# Lipids detected in medium conditioned by SKOV3ip1 human ovarian cancer cells

Culture medium was collected after 4 hours from SKOV3ip1 ovarian cancer cells grown alone, as a comparison for medium from adipocytes and from co-cultures. SKOV3ip1 is a derivative of the SKOV3 line selected for spread within the peritoneal cavity. Lipids were profiled by reversed-phase UHPLC-QTOF mass spectrometry in positive ion mode.

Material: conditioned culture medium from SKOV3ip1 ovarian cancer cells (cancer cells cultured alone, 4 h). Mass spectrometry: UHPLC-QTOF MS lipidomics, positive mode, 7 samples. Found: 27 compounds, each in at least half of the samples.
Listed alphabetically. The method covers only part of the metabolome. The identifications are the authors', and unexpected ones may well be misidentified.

| metabolite | seen in |
| --- | --- |
| PC 18:1_16:0 | 7/7 |
| PC 34:2 | 7/7 |
| PC 36:1 | 7/7 |
| PC 36:2 | 7/7 |
| PC 36:3 | 5/7 |
| PC 38:3 | 6/7 |
| PC 38:4 | 6/7 |
| PC 40:5 | 5/7 |
| SM 18:1;O2/16:0 | 7/7 |
| SM 18:1;O2/18:0 | 6/7 |
| TG 46:0 | 7/7 |
| TG 46:1 | 5/7 |
| TG 48:0 | 7/7 |
| TG 48:1 | 7/7 |
| TG 48:2 | 6/7 |
| TG 50:0 | 7/7 |
| TG 50:1 | 7/7 |
| TG 50:2 | 7/7 |
| TG 50:3 | 4/7 |
| TG 52:0 | 7/7 |
| TG 52:2 | 7/7 |
| TG 52:3 | 7/7 |
| TG 52:4 | 7/7 |
| TG 54:2 | 7/7 |
| TG 54:3 | 7/7 |
| TG 54:4 | 7/7 |
| TG 54:5 | 7/7 |

Common triacylglycerols, phosphatidylcholines and two sphingomyelins were detected. Some of these lipids may come from medium supplements rather than from the cells.